**Mus musculus Cimap1b (Ciliary microtubule associated protein 1B)**

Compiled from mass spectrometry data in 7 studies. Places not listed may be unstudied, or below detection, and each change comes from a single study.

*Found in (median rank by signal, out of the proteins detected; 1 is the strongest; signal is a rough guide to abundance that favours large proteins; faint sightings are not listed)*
sperm	rank 1700 of 4600 (2 studies, 1400 to 2000)
alveolar type 2 cells	rank 1600 of 3700 (1 study)
lung	rank 4800 of 9100 (3 studies, 4000 to 6400)

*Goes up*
cold (5 °C) vs thermoneutral (30 °C), 3 weeks — subcutaneous white adipose tissue of male C57BL/6J mice — 2.4-fold (n=5)